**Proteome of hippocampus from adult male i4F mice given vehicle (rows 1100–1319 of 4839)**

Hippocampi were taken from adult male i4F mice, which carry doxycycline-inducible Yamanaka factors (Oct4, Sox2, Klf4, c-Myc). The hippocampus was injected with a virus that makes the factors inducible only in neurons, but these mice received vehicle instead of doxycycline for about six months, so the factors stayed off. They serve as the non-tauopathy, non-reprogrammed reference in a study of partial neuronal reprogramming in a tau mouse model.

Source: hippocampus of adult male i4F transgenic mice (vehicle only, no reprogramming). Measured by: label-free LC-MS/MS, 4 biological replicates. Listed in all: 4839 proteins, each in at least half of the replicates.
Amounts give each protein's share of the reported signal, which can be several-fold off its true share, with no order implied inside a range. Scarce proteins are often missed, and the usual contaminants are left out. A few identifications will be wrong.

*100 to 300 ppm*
gene,name
Adam11,Disintegrin and metalloproteinase domain-containing protein 11
Adcy9,Adenylate cyclase type 9
Afdn,Afadin
Agk,"Acylglycerol kinase, mitochondrial"
Ahcyl2,Putative adenosylhomocysteinase 3
Aldh1b1,"Aldehyde dehydrogenase X, mitochondrial"
Anp32a,Acidic leucine-rich nuclear phosphoprotein 32 family member A
Asah1,Acid ceramidase
Asl,Argininosuccinate lyase
Atcay,Caytaxin
Atp6ap1,V-type proton ATPase subunit S1
Blmh,Bleomycin hydrolase
Blvrb,Flavin reductase (NADPH)
Ca1,Carbonic anhydrase 1
Cacna1e,Voltage-dependent R-type calcium channel subunit alpha-1E
Camkk1,Calcium/calmodulin-dependent protein kinase kinase 1
Caprin1,Caprin-1
Cat,Catalase
Cd200,OX-2 membrane glycoprotein
Cdh2,Cadherin-2
Cdipt,CDP-diacylglycerol--inositol 3-phosphatidyltransferase
Chmp4b,Charged multivesicular body protein 4b
Chordc1,Cysteine and histidine-rich domain-containing protein 1
Clpp,"ATP-dependent Clp protease proteolytic subunit, mitochondrial"
Cnn3,Calponin-3
Cntnap2,Contactin-associated protein-like 2
Cops5,COP9 signalosome complex subunit 5
Dbt,"Lipoamide acyltransferase component of branched-chain alpha-keto acid dehydrogenase complex, mitochondrial"
Dgkz,Diacylglycerol kinase zeta
Dync1li2,Cytoplasmic dynein 1 light intermediate chain 2
Eftud2,116 kDa U5 small nuclear ribonucleoprotein component
Eif3e,Eukaryotic translation initiation factor 3 subunit E
Eif3l,Eukaryotic translation initiation factor 3 subunit L
Eif4a3,Eukaryotic initiation factor 4A-III
Eloc,Elongin-C
Exoc1,Exocyst complex component 1
Flna,Filamin-A
Flnb,Filamin-B
Gclc,Glutamate--cysteine ligase catalytic subunit
Gdap1,Ganglioside-induced differentiation-associated protein 1
Glg1,Golgi apparatus protein 1
Gmpr,GMP reductase 1
Gpc1,Glypican-1
Gsk3a,Glycogen synthase kinase-3 alpha
Hacd3,Very-long-chain (3R)-3-hydroxyacyl-CoA dehydratase 3
Hsd17b8,(3R)-3-hydroxyacyl-CoA dehydrogenase
Hyou1,Hypoxia up-regulated protein 1
Ighm,Immunoglobulin heavy constant mu
Ilf2,Interleukin enhancer-binding factor 2
Inpp1,Inositol polyphosphate 1-phosphatase
Isyna1,Inositol-3-phosphate synthase 1
Klc1,Kinesin light chain 1
Ksr1,Kinase suppressor of Ras 1
Llgl1,Lethal(2) giant larvae protein homolog 1
Lrpap1,Alpha-2-macroglobulin receptor-associated protein
Macroh2a1,Core histone macro-H2A.1
Mat2b,Methionine adenosyltransferase 2 subunit beta
Mtor,Serine/threonine-protein kinase mTOR
Ndufb5,"NADH dehydrogenase [ubiquinone] 1 beta subcomplex subunit 5, mitochondrial"
Negr1,Neuronal growth regulator 1
Nnt,"NAD(P) transhydrogenase, mitochondrial"
Nucb1,Nucleobindin-1
Oga,Protein O-GlcNAcase
Pcyox1,Prenylcysteine oxidase 1
Pdap1,28 kDa heat- and acid-stable phosphoprotein
Pdk2,"[Pyruvate dehydrogenase (acetyl-transferring)] kinase isozyme 2, mitochondrial"
Pdpr,"Pyruvate dehydrogenase phosphatase regulatory subunit, mitochondrial"
Pip4k2a,Phosphatidylinositol 5-phosphate 4-kinase type-2 alpha
Plcg1,"1-phosphatidylinositol 4,5-bisphosphate phosphodiesterase gamma-1"
Plpbp,Pyridoxal phosphate homeostasis protein
Plxnb1,Plexin-B1
Ppt1,Palmitoyl-protein thioesterase 1
Psmd8,26S proteasome non-ATPase regulatory subunit 8
Ptpra,Receptor-type tyrosine-protein phosphatase alpha
Rabl6,Rab-like protein 6
Rheb,GTP-binding protein Rheb
Rpn2,Dolichyl-diphosphooligosaccharide--protein glycosyltransferase subunit 2
Rps10,Small ribosomal subunit protein eS10
Rps26,Small ribosomal subunit protein eS26
Rps5,Small ribosomal subunit protein uS7
Sacm1l,Phosphatidylinositol-3-phosphatase SAC1
Scp2,Sterol carrier protein 2
Sf3b2,Splicing factor 3B subunit 2
Slc7a14,Solute carrier family 7 member 14
Snrpd3,Small nuclear ribonucleoprotein Sm D3
Srrm2,Serine/arginine repetitive matrix protein 2
Strn3,Striatin-3
Strn4,Striatin-4
Stub1,E3 ubiquitin-protein ligase CHIP
Suclg2,"Succinate--CoA ligase [GDP-forming] subunit beta, mitochondrial"
Tars3,"Threonine--tRNA ligase 2, cytoplasmic"
Trappc3,Trafficking protein particle complex subunit 3
Tsg101,Tumor susceptibility gene 101 protein
Tspan2,Tetraspanin-2
Txnrd1,"Thioredoxin reductase 1, cytoplasmic"
Vps26a,Vacuolar protein sorting-associated protein 26A
Vta1,Vacuolar protein sorting-associated protein VTA1 homolog
Xpo1,Exportin-1

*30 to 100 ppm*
gene name,description
Abat,"4-aminobutyrate aminotransferase, mitochondrial"
Abhd16a,Phosphatidylserine lipase ABHD16A
Acaca,Acetyl-CoA carboxylase 1
Acadsb,"Short/branched chain specific acyl-CoA dehydrogenase, mitochondrial"
Adprh,ADP-ribosylhydrolase ARH1
Aldh1a1,Aldehyde dehydrogenase 1A1
Alg2,"Alpha-1,3/1,6-mannosyltransferase ALG2"
Apoa2,Apolipoprotein A-II
Apoa4,Apolipoprotein A-IV
Appl2,DCC-interacting protein 13-beta
Arf6,ADP-ribosylation factor 6
Atg3,Ubiquitin-like-conjugating enzyme ATG3
Atp6v1g1,V-type proton ATPase subunit G 1
Bag5,BAG family molecular chaperone regulator 5
Bcr,Breakpoint cluster region protein
Brsk1,Serine/threonine-protein kinase BRSK1
Bub3,Mitotic checkpoint protein BUB3
C1qa,Complement C1q subcomponent subunit A
Ca4,Carbonic anhydrase 4
Calcoco1,Calcium-binding and coiled-coil domain-containing protein 1
Camk4,Calcium/calmodulin-dependent protein kinase type IV
Capn1,Calpain-1 catalytic subunit
Ccsap,"Centriole, cilia and spindle-associated protein"
Cdh11,Cadherin-11
Cdip1,Cell death-inducing p53-target protein 1
Cdv3,Protein CDV3
Chgb,Secretogranin-1
Crkl,Crk-like protein
Cryz,Quinone oxidoreductase
Csnk2a2,Casein kinase II subunit alpha'
Cstb,Cystatin-B
Ddost,Dolichyl-diphosphooligosaccharide--protein glycosyltransferase 48 kDa subunit
Echdc1,Ethylmalonyl-CoA decarboxylase
Eif3f,Eukaryotic translation initiation factor 3 subunit F
Eif5,Eukaryotic translation initiation factor 5
Elfn2,Protein phosphatase 1 regulatory subunit 29
Endod1,Endonuclease domain-containing 1 protein
Epdr1,Mammalian ependymin-related protein 1
Ephx1,Epoxide hydrolase 1
Erlin2,Erlin-2
Erp44,Endoplasmic reticulum resident protein 44
Ethe1,"Persulfide dioxygenase ETHE1, mitochondrial"
Exoc8,Exocyst complex component 8
Fah,Fumarylacetoacetase
FAM120A,Constitutive coactivator of PPAR-gamma-like protein 1
Fga,Fibrinogen alpha chain
Gfap,Glial fibrillary acidic protein
Grk2,Beta-adrenergic receptor kinase 1
Grm3,Metabotropic glutamate receptor 3
Gspt1,Eukaryotic peptide chain release factor GTP-binding subunit ERF3A
Gss,Glutathione synthetase
H1-4,Histone H1.4
Hdgfl3,Hepatoma-derived growth factor-related protein 3
Hint2,Adenosine 5'-monophosphoramidase HINT2
Hnrnpdl,Heterogeneous nuclear ribonucleoprotein D-like
Hook3,Protein Hook homolog 3
Htra2,"Serine protease HTRA2, mitochondrial"
Igf2r,Cation-independent mannose-6-phosphate receptor
Impact,Protein IMPACT
Ipo7,Importin-7
Iqsec3,IQ motif and SEC7 domain-containing protein 3
Katnb1,Katanin p80 WD40 repeat-containing subunit B1
Kctd16,BTB/POZ domain-containing protein KCTD16
L2hgdh,"L-2-hydroxyglutarate dehydrogenase, mitochondrial"
Lcp1,Plastin-2
Lin7b,Protein lin-7 homolog B
Map1lc3a,Microtubule-associated protein 1 light chain 3 alpha
Map1s,Microtubule-associated protein 1S
Map2k2,Dual specificity mitogen-activated protein kinase kinase 2
Mcu,"Calcium uniporter protein, mitochondrial"
Mecr,"Enoyl-[acyl-carrier-protein] reductase, mitochondrial"
Mgst3,"Glutathione S-transferase 3, mitochondrial"
Mlf2,Myeloid leukemia factor 2
Mmut,"Methylmalonyl-CoA mutase, mitochondrial"
Mob4,MOB-like protein phocein
Mpp1,55 kDa erythrocyte membrane protein
Mtch1,Mitochondrial carrier homolog 1
Mtmr1,Phosphatidylinositol-3-phosphate phosphatase MTMR1
Ndufb1,NADH dehydrogenase [ubiquinone] 1 beta subcomplex subunit 1
Ndufb7,NADH dehydrogenase [ubiquinone] 1 beta subcomplex subunit 7
Ndufv3,"NADH dehydrogenase [ubiquinone] flavoprotein 3, mitochondrial"
Nedd4,E3 ubiquitin-protein ligase NEDD4
Nfu1,"NFU1 iron-sulfur cluster scaffold homolog, mitochondrial"
Nln,"Neurolysin, mitochondrial"
Nmt1,Glycylpeptide N-tetradecanoyltransferase 1
Pafah1b1,Platelet-activating factor acetylhydrolase IB subunit beta
Pfas,Phosphoribosylformylglycinamidine synthase
Pfdn2,Prefoldin subunit 2
Plcl1,Inactive phospholipase C-like protein 1
Plcl2,Inactive phospholipase C-like protein 2
Ppp1r21,Protein phosphatase 1 regulatory subunit 21
Ppp2ca,Serine/threonine-protein phosphatase 2A catalytic subunit alpha isoform
Ppp6c,Serine/threonine-protein phosphatase 6 catalytic subunit
Prmt5,Protein arginine N-methyltransferase 5
Pygl,"Glycogen phosphorylase, liver form"
Q8C3W1,Uncharacterized protein C1orf198 homolog
Rab3b,Ras-related protein Rab-3B
Rars1,"Arginine--tRNA ligase, cytoplasmic"
Rcn2,Reticulocalbin-2
Rpl13a,Large ribosomal subunit protein uL13
Rpl17,Large ribosomal subunit protein uL22
Rpl26,Large ribosomal subunit protein uL24
Rpl27,Large ribosomal subunit protein eL27
Rpl36,Large ribosomal subunit protein eL36
RTRAF,"RNA transcription, translation and transport factor protein"
Septin9,Septin-9
Setd7,Histone-lysine N-methyltransferase SETD7
Smap2,Stromal membrane-associated protein 2
Sms,Spermine synthase
Snx6,Sorting nexin-6
Sord,Sorbitol dehydrogenase
Tbca,Tubulin-specific chaperone A
Tceal3,Transcription elongation factor A protein-like 3
Tpd52l2,Tumor protein D54
Tpp1,Tripeptidyl-peptidase 1
Tpr,Nucleoprotein TPR
Uba2,SUMO-activating enzyme subunit 2
Uggt1,UDP-glucose:glycoprotein glucosyltransferase 1
Vat1l,Synaptic vesicle membrane protein VAT-1 homolog-like
Vgf,Neurosecretory protein VGF
Vps45,Vacuolar protein sorting-associated protein 45
Wasf3,Actin-binding protein WASF3